## LOC100806361 Uncharacterized protein, Glycine max [I1MFL0]

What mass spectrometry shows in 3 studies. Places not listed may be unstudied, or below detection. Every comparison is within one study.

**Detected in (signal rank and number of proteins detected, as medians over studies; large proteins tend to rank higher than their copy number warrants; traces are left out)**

  root	rank 1600 of 5500 (1 study)
  radicle	rank 1200 of 3100 (1 study)
  leaf	rank 2600 of 7200 (1 study)